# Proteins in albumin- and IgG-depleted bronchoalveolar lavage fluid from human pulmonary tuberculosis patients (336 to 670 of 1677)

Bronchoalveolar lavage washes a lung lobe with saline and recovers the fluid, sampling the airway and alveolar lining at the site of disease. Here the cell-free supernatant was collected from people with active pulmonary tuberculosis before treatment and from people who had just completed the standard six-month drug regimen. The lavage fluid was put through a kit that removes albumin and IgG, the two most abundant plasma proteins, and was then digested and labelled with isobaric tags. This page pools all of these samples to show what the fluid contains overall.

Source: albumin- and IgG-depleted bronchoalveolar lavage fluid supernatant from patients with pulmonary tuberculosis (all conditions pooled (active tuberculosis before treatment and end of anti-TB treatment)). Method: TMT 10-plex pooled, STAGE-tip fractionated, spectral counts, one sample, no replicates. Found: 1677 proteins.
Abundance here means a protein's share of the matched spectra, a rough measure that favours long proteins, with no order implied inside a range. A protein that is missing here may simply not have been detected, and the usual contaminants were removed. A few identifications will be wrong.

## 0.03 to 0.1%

| Symbol | Protein name |
| --- | --- |
| AARS1 | Alanine--tRNA ligase, cytoplasmic |
| ACO1 | Cytoplasmic aconitate hydratase |
| ACOT1 | Acyl-coenzyme A thioesterase 1 |
| ADH5 | Alcohol dehydrogenase class-3 |
| ADK | Adenosine kinase |
| ADSS2 | Adenylosuccinate synthetase isozyme 2 |
| AGT | Angiotensinogen |
| AHCYL1 | S-adenosylhomocysteine hydrolase-like protein 1 |
| AK1 | Adenylate kinase isoenzyme 1 |
| ALAD | Delta-aminolevulinic acid dehydratase |
| ALCAM | CD166 antigen |
| ALOX15 | Polyunsaturated fatty acid lipoxygenase ALOX15 |
| ALPP | Alkaline phosphatase, placental type |
| APOBR | Apolipoprotein B receptor |
| APOD | Apolipoprotein D |
| APOH | Beta-2-glycoprotein 1 |
| ARCN1 | Coatomer subunit delta |
| ARF4 | ADP-ribosylation factor 4 |
| ARHGAP18 | Rho GTPase-activating protein 18 |
| ARMT1 | Damage-control phosphatase ARMT1 |
| ARPC3 | Actin-related protein 2/3 complex subunit 3 |
| ARPC4 | Actin-related protein 2/3 complex subunit 4 |
| ARPC5 | Actin-related protein 2/3 complex subunit 5 |
| ARRB1 | Beta-arrestin-1 |
| ASL | Argininosuccinate lyase |
| ATIC | Bifunctional purine biosynthesis protein ATIC |
| ATP1A1 | Sodium/potassium-transporting ATPase subunit alpha-1 |
| ATP5F1B | ATP synthase F(1) complex subunit beta, mitochondrial |
| ATP6V1B2 | V-type proton ATPase subunit B, brain isoform |
| ATP6V1C1 | V-type proton ATPase subunit C 1 |
| ATP6V1E1 | V-type proton ATPase subunit E 1 |
| ATP6V1H | V-type proton ATPase subunit H |
| BAIAP2 | BAR/IMD domain-containing adapter protein 2 |
| BASP1 | Brain acid soluble protein 1 |
| BAX | Apoptosis regulator BAX |
| BLMH | Bleomycin hydrolase |
| BPIFA2 | BPI fold-containing family A member 2 |
| BPNT1 | 3'(2'),5'-bisphosphate nucleotidase 1 |
| BST1 | ADP-ribosyl cyclase/cyclic ADP-ribose hydrolase 2 |
| BTD | Biotinidase |
| C11orf54 | Ester hydrolase C11orf54 |
| C1RL | Complement C1r subcomponent-like protein |
| C4BPA | C4b-binding protein alpha chain |
| C8G | Complement component C8 gamma chain |
| CA2 | Carbonic anhydrase 2 |
| CAB39 | Calcium-binding protein 39 |
| CALU | Calumenin |
| CAPZA1 | F-actin-capping protein subunit alpha-1 |
| CBR1 | Carbonyl reductase [NADPH] 1 |
| CCT2 | T-complex protein 1 subunit beta |
| CCT3 | T-complex protein 1 subunit gamma |
| CCT4 | T-complex protein 1 subunit delta |
| CCT5 | T-complex protein 1 subunit epsilon |
| CCT6A | T-complex protein 1 subunit zeta |
| CD14 | Monocyte differentiation antigen CD14 |
| CD5L | CD5 antigen-like |
| CD9 | CD9 antigen |
| CDC42 | Cell division control protein 42 homolog |
| CDH1 | Cadherin-1 |
| CHI3L1 | Chitinase-3-like protein 1 |
| CHL1 | Neural cell adhesion molecule L1-like protein |
| CHMP4B | Charged multivesicular body protein 4b |
| CIB1 | Calcium and integrin-binding protein 1 |
| CKB | Creatine kinase B-type |
| CLIC4 | Chloride intracellular channel protein 4 |
| CLN5 | Bis(monoacylglycero)phosphate synthase CLN5 |
| CNTN6 | Contactin-6 |
| COPB1 | Coatomer subunit beta |
| CORO1A | Coronin-1A |
| CPN2 | Carboxypeptidase N subunit 2 |
| CPNE3 | Copine-3 |
| CPVL | Probable serine carboxypeptidase CPVL |
| CSF1 | Macrophage colony-stimulating factor 1 |
| CST3 | Cystatin-C |
| CST4 | Cystatin-S |
| CSTB | Cystatin-B |
| CTBS | Di-N-acetylchitobiase |
| CTSA | Lysosomal protective protein |
| CTSS | Cathepsin S |
| CTSZ | Cathepsin Z |
| CYB5R2 | NADH-cytochrome b5 reductase 2 |
| CYFIP1 | Cytoplasmic FMR1-interacting protein 1 |
| CYRIB | CYFIP-related Rac1 interactor B |
| DCTN2 | Dynactin subunit 2 |
| DDAH1 | N(G),N(G)-dimethylarginine dimethylaminohydrolase 1 |
| DDX39B | Spliceosome RNA helicase DDX39B |
| DIAPH1 | Protein diaphanous homolog 1 |
| DNM1L | Dynamin-1-like protein |
| DPP7 | Dipeptidyl peptidase 2 |
| DPYSL2 | Dihydropyrimidinase-related protein 2 |
| ECM1 | Extracellular matrix protein 1 |
| EEA1 | Early endosome antigen 1 |
| EEF1B2 | Elongation factor 1-beta |
| EEF1D | Elongation factor 1-delta |
| EHD1 | EH domain-containing protein 1 |
| EIF2S2 | Eukaryotic translation initiation factor 2 subunit 2 |
| EIF3B | Eukaryotic translation initiation factor 3 subunit B |
| EIF4G1 | Eukaryotic translation initiation factor 4 gamma 1 |
| EIF5A | Eukaryotic translation initiation factor 5A-1 |
| ENOPH1 | Enolase-phosphatase E1 |
| EPB41L3 | Band 4.1-like protein 3 |
| ERICH3 | Glutamate-rich protein 3 |
| ESD | S-formylglutathione hydrolase |
| F10 | Coagulation factor X |
| F13A1 | Coagulation factor XIII A chain |
| F13B | Coagulation factor XIII B chain |
| F9 | Coagulation factor IX |
| FABP3 | Fatty acid-binding protein, heart |
| FABP4 | Fatty acid-binding protein, adipocyte |
| FABP5 | Fatty acid-binding protein 5 |
| FAM3D | Protein FAM3D |
| FDPS | Farnesyl pyrophosphate synthase |
| FERMT3 | Fermitin family homolog 3 |
| FETUB | Fetuin-B |
| FKBP15 | FK506-binding protein 15 |
| FKBP4 | Peptidyl-prolyl cis-trans isomerase FKBP4 |
| FKBP5 | Peptidyl-prolyl cis-trans isomerase FKBP5 |
| FLII | Protein flightless-1 homolog |
| FNTA | Protein farnesyltransferase/geranylgeranyltransferase type-1 subunit alpha |
| FOLR1 | Folate receptor alpha |
| FTH1 | Ferritin heavy chain |
| GALM | Galactose mutarotase |
| GALNT5 | Polypeptide N-acetylgalactosaminyltransferase 5 |
| GANAB | Neutral alpha-glucosidase AB |
| GBP1 | Guanylate-binding protein 1 |
| GGH | Gamma-glutamyl hydrolase |
| GK3 | Glycerol kinase 3 |
| GLA | Alpha-galactosidase A |
| GLB1 | Beta-galactosidase |
| GLUL | Glutamine synthetase |
| GM2A | Ganglioside GM2 activator |
| GNAI2 | Guanine nucleotide-binding protein G(i) subunit alpha-2 |
| GNB1 | Guanine nucleotide-binding protein G(I)/G(S)/G(T) subunit beta-1 |
| GNPDA1 | Glucosamine-6-phosphate deaminase 1 |
| GNS | N-acetylglucosamine-6-sulfatase |
| GOT1 | Aspartate aminotransferase, cytoplasmic |
| GOT2 | Aspartate aminotransferase, mitochondrial |
| GPRC5A | Retinoic acid-induced protein 3 |
| GPX3 | Glutathione peroxidase 3 |
| GRB2 | Growth factor receptor-bound protein 2 |
| GSPT1 | Eukaryotic peptide chain release factor GTP-binding subunit ERF3A |
| GSTM1 | Glutathione S-transferase Mu 1 |
| GUSB | Beta-glucuronidase |
| H1-4 | Histone H1.4 |
| H2AC1 | Histone H2A type 1-A |
| HABP2 | Factor VII-activating protease |
| HARS1 | Histidine--tRNA ligase, cytoplasmic |
| HBG1 | Hemoglobin subunit gamma-1 |
| HEBP2 | Heme-binding protein 2 |
| HK2 | Hexokinase-2 |
| HLA-DRA | HLA class II histocompatibility antigen, DR alpha chain |
| HLA-DRB1 | HLA class II histocompatibility antigen, DRB1 beta chain |
| HMGB1 | High mobility group protein B1 |
| HNMT | Histamine N-methyltransferase |
| HNRNPC | Heterogeneous nuclear ribonucleoproteins C1/C2 |
| HNRNPK | Heterogeneous nuclear ribonucleoprotein K |
| HNRNPU | Heterogeneous nuclear ribonucleoprotein U |
| HPCAL1 | Hippocalcin-like protein 1 |
| HPRT1 | Hypoxanthine-guanine phosphoribosyltransferase |
| HSPB1 | Heat shock protein beta-1 |
| HSPD1 | 60 kDa heat shock protein, mitochondrial |
| HSPG2 | Basement membrane-specific heparan sulfate proteoglycan core protein |
| HUWE1 | E3 ubiquitin-protein ligase HUWE1 |
| HYOU1 | Hypoxia up-regulated protein 1 |
| IDE | Insulin-degrading enzyme |
| IFI30 | Gamma-interferon-inducible lysosomal thiol reductase |
| IGHG4 | Immunoglobulin heavy constant gamma 4 |
| IGHV3-23 | Immunoglobulin heavy variable 3-23 |
| IGHV3-7 | Immunoglobulin heavy variable 3-7 |
| IGHV4-34 | Immunoglobulin heavy variable 4-34 |
| IGHV5-51 | Immunoglobulin heavy variable 5-51 |
| IGLV3-10 | Immunoglobulin lambda variable 3-10 |
| IL18 | Interleukin-18 |
| ITIH3 | Inter-alpha-trypsin inhibitor heavy chain H3 |
| KCTD12 | BTB/POZ domain-containing protein KCTD12 |
| KPNB1 | Importin subunit beta-1 |
| KRT18 | Keratin, type I cytoskeletal 18 |
| LAMP1 | Lysosome-associated membrane glycoprotein 1 |
| LAMP2 | Lysosome-associated membrane glycoprotein 2 |
| LGALS1 | Galectin-1 |
| LRP1 | Prolow-density lipoprotein receptor-related protein 1 |
| MAN2B1 | Lysosomal alpha-mannosidase |
| MAP1A | Microtubule-associated protein 1A |
| MAPK14 | Mitogen-activated protein kinase 14 |
| MAPRE1 | Microtubule-associated protein RP/EB family member 1 |
| MAT2A | S-adenosylmethionine synthase isoform type-2 |
| ME1 | NADP-dependent malic enzyme |
| MMP8 | Neutrophil collagenase |
| MUC4 | Mucin-4 |
| MYL12A | Myosin regulatory light chain 12A |
| MYL6 | Myosin light polypeptide 6 |
| MYO1B | Unconventional myosin-Ib |
| MYO1D | Unconventional myosin-Id |
| NAGK | N-acetyl-D-glucosamine kinase |
| NAGLU | Alpha-N-acetylglucosaminidase |
| NAMPT | Nicotinamide phosphoribosyltransferase |
| NANS | N-acetylneuraminate-9-phosphate synthase |
| NAPRT | Nicotinate phosphoribosyltransferase |
| NAPSA | Napsin-A |
| NARS1 | Asparagine--tRNA ligase, cytoplasmic |
| NCF1B | Putative neutrophil cytosol factor 1B |
| NHERF1 | Na(+)/H(+) exchange regulatory cofactor NHE-RF1 |
| NIT2 | Omega-amidase NIT2 |
| NPM1 | Nucleophosmin |
| NQO1 | NAD(P)H dehydrogenase [quinone] 1 |
| NQO2 | Ribosyldihydronicotinamide dehydrogenase [quinone] |
| NRP1 | Neuropilin-1 |
| NUCB1 | Nucleobindin-1 |
| NUCKS1 | Nuclear ubiquitous casein and cyclin-dependent kinase substrate 1 |
| NUDT5 | ADP-sugar pyrophosphatase |
| OTUB1 | Ubiquitin thioesterase OTUB1 |
| PA2G4 | Proliferation-associated protein 2G4 |
| PACSIN2 | Protein kinase C and casein kinase substrate in neurons protein 2 |
| PADI2 | Protein-arginine deiminase type-2 |
| PAICS | Bifunctional phosphoribosylaminoimidazole carboxylase/phosphoribosylaminoimidazole succinocarboxamide synthetase |
| PAM | Peptidyl-glycine alpha-amidating monooxygenase |
| PDXK | Pyridoxal kinase |
| PEBP1 | Phosphatidylethanolamine-binding protein 1 |
| PFKL | ATP-dependent 6-phosphofructokinase, liver type |
| PGLS | 6-phosphogluconolactonase |
| PGLYRP2 | N-acetylmuramoyl-L-alanine amidase |
| PIP4K2A | Phosphatidylinositol 5-phosphate 4-kinase type-2 alpha |
| PITPNB | Phosphatidylinositol transfer protein beta isoform |
| PLBD1 | Phospholipase B-like 1 |
| PLBD2 | Putative phospholipase B-like 2 |
| PLD3 | 5'-3' exonuclease PLD3 |
| PLTP | Phospholipid transfer protein |
| PLXDC2 | Plexin domain-containing protein 2 |
| PPA1 | Inorganic pyrophosphatase |
| PPP1R7 | Protein phosphatase 1 regulatory subunit 7 |
| PPP2CB | Serine/threonine-protein phosphatase 2A catalytic subunit beta isoform |
| PPP2R1A | Serine/threonine-protein phosphatase 2A 65 kDa regulatory subunit A alpha isoform |
| PPT1 | Palmitoyl-protein thioesterase 1 |
| PRKAR2A | cAMP-dependent protein kinase type II-alpha regulatory subunit |
| PRKCSH | Glucosidase 2 subunit beta |
| PRKDC | DNA-dependent protein kinase catalytic subunit |
| PRTN3 | Myeloblastin |
| PSMA3 | Proteasome subunit alpha type-3 |
| PSMA4 | Proteasome subunit alpha type-4 |
| PSMA5 | Proteasome subunit alpha type-5 |
| PSMA7 | Proteasome subunit alpha type-7 |
| PSMB1 | Proteasome subunit beta type-1 |
| PSMB2 | Proteasome subunit beta type-2 |
| PSMB3 | Proteasome subunit beta type-3 |
| PSMB4 | Proteasome subunit beta type-4 |
| PSMD1 | 26S proteasome non-ATPase regulatory subunit 1 |
| PSMD13 | 26S proteasome non-ATPase regulatory subunit 13 |
| PSMD2 | 26S proteasome non-ATPase regulatory subunit 2 |
| PSMD3 | 26S proteasome non-ATPase regulatory subunit 3 |
| PSMD6 | 26S proteasome non-ATPase regulatory subunit 6 |
| PSME2 | Proteasome activator complex subunit 2 |
| PTPA | Serine/threonine-protein phosphatase 2A activator |
| QNG1 | Queuosine 5'-phosphate N-glycosylase/hydrolase |
| QSOX1 | Sulfhydryl oxidase 1 |
| RAB11B | Ras-related protein Rab-11B |
| RABGGTA | Geranylgeranyl transferase type-2 subunit alpha |
| RAC1 | Ras-related C3 botulinum toxin substrate 1 |
| RACK1 | Small ribosomal subunit protein RACK1 |
| RAD23B | UV excision repair protein RAD23 homolog B |
| RBP4 | Retinol-binding protein 4 |
| RDX | Radixin |
| RHOA | Transforming protein RhoA |
| RMDN3 | Regulator of microtubule dynamics protein 3 |
| RNASET2 | Ribonuclease T2 |
| RPL3 | Large ribosomal subunit protein uL3 |
| RPL4 | Large ribosomal subunit protein uL4 |
| RPL5 | Large ribosomal subunit protein uL18 |
| RPL6 | Large ribosomal subunit protein eL6 |
| RPL7 | Large ribosomal subunit protein uL30 |
| RPS11 | Small ribosomal subunit protein uS17 |
| RPS13 | Small ribosomal subunit protein uS15 |
| RPS2 | Small ribosomal subunit protein uS5 |
| RPS3 | Small ribosomal subunit protein uS3 |
| RPS3A | Small ribosomal subunit protein eS1 |
| RPS4X | Small ribosomal subunit protein eS4, X isoform |
| RPS8 | Small ribosomal subunit protein eS8 |
| RPS9 | Small ribosomal subunit protein uS4 |
| RSU1 | Ras suppressor protein 1 |
| RUVBL1 | RuvB-like 1 |
| RUVBL2 | RuvB-like 2 |
| S100A4 | Protein S100-A4 |
| SCGB1A1 | Uteroglobin |
| SEPTIN7 | Septin-7 |
| SEPTIN9 | Septin-9 |
| SERPINB9 | Serpin B9 |
| SET | Protein SET |
| SFTPA1 | Pulmonary surfactant-associated protein A1 |
| SH3BGRL3 | SH3 domain-binding glutamic acid-rich-like protein 3 |
| SHBG | Sex hormone-binding globulin |
| SHTN1 | Shootin-1 |
| SIRPA | Tyrosine-protein phosphatase non-receptor type substrate 1 |
| SLC44A2 | Choline transporter-like protein 2 |
| SLPI | Antileukoproteinase |
| SMS | Spermine synthase |
| SNX2 | Sorting nexin-2 |
| SNX5 | Sorting nexin-5 |
| SOD1 | Superoxide dismutase [Cu-Zn] |
| SOD2 | Superoxide dismutase [Mn], mitochondrial |
| SPINT1 | Kunitz-type protease inhibitor 1 |
| SPTBN1 | Spectrin beta chain, non-erythrocytic 1 |
| SRI | Sorcin |
| STXBP2 | Syntaxin-binding protein 2 |
| SUSD2 | Sushi domain-containing protein 2 |
| SWAP70 | Switch-associated protein 70 |
| TCP1 | T-complex protein 1 subunit alpha |
| TGFBI | Transforming growth factor-beta-induced protein ig-h3 |
| THBS1 | Thrombospondin-1 |
| TMC4 | Voltage-gated chloride channel TMC4 |
| TPM3 | Tropomyosin alpha-3 chain |
| TPMT | Thiopurine S-methyltransferase |
| TPP1 | Tripeptidyl-peptidase 1 |
| TPT1 | Translationally-controlled tumor protein |
| TTR | Transthyretin |
| TUBB4B | Tubulin beta-4B chain |
| TWF2 | Twinfilin-2 |
| TXN | Thioredoxin |
| TXNL1 | Thioredoxin-like protein 1 |
| UBA6 | Ubiquitin-like modifier-activating enzyme 6 |
| UBE2V1 | Ubiquitin-conjugating enzyme E2 variant 1 |
| UCHL1 | Ubiquitin carboxyl-terminal hydrolase isozyme L1 |
| USO1 | General vesicular transport factor p115 |
| VSIG4 | V-set and immunoglobulin domain-containing protein 4 |
| VWA5A | von Willebrand factor A domain-containing protein 5A |
| WDR54 | WD repeat-containing protein 54 |
| WFDC2 | WAP four-disulfide core domain protein 2 |
| XPNPEP1 | Xaa-Pro aminopeptidase 1 |
| XPO1 | Exportin-1 |
| XRCC5 | X-ray repair cross-complementing protein 5 |
| XRCC6 | X-ray repair cross-complementing protein 6 |
| YARS1 | Tyrosine--tRNA ligase, cytoplasmic |
| YWHAB | 14-3-3 protein beta/alpha |
| YWHAH | 14-3-3 protein eta |
| YWHAQ | 14-3-3 protein theta |
| ZG16B | Pancreatic adenocarcinoma up-regulated factor |
| ZYX | Zyxin |